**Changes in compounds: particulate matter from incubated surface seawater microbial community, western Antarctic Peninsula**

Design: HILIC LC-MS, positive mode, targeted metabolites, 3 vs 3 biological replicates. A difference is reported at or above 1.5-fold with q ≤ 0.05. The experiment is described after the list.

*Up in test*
molecule	fold	replicates_agreeing
Adenosine	2.3x	3/3
Turicine	1.7x	3/3

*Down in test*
molecule	fold	replicates_agreeing
Proline	19x	3/3
Leucine or Isoleucine	15x	3/3
Dimethylsulfoniopropionate	11x	3/3
beta-Alanine	4.9x	3/3
Alanine	4x	3/3
Creatine	3.9x	3/3
4-Hydroxyisoleucine	3.9x	3/3
Ectoine	3.3x	3/3
Homoserine	3.3x	3/3
Homarine	2.9x	3/3
Glutamic acid	2.7x	3/3
Glycine	2.5x	3/3
Betaine	2.3x	3/3
6-Methyladenine	2.3x	3/3
Betonicine	2.2x	3/3
Cysteinylglycine	2.1x	3/3
Serine	2x	3/3
Citrulline	2x	3/3
Trimethylamine N-oxide	1.8x	3/3
Guanine	1.8x	3/3
Ophthalmic acid	1.7x	3/3
Asparagine	1.7x	3/3
trans-4-Hydroxyproline	1.6x	3/3
Glutamine	1.6x	3/3

The comparison: 3 °C and salinity 21 vs 0 °C and salinity 35. A single surface seawater sample from near Palmer Station was split into carboys enriched with f/2 nutrients. One set was incubated for about ten days at 3 °C and salinity 21 to simulate warm, fresh sea-ice meltwater, and another at ambient 0 °C and salinity 35. Particulate metabolites were then measured with a targeted HILIC LC-MS panel in positive mode. Community composition changed little between treatments over this period.

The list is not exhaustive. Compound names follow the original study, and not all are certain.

Proline, leucine or isoleucine, dimethylsulfoniopropionate, glycine betaine, ectoine and homarine are all lower under meltwater conditions. Most of these are compatible solutes that cells shed or stop making when salinity falls. Temperature and salinity were changed together, so their separate effects cannot be distinguished.